Title: Phosphatidyl-N-methylethanolamine N-methyltransferase (PLMT) in Arabidopsis thaliana

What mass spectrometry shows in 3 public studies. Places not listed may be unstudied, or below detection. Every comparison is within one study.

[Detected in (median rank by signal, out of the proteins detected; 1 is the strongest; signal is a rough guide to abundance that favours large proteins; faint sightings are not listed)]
seed — #2300 of 7800 (1 study)
whole plant — #7100 of 10000 (1 study)

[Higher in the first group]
pNHP1 line vs wild type, in leaves of 28-day-old Arabidopsis thaliana plants: quantified only in pNHP1 (n=3)
pNHP2 line vs wild type, in leaves of 28-day-old Arabidopsis thaliana plants: quantified only in pNHP2 (n=3)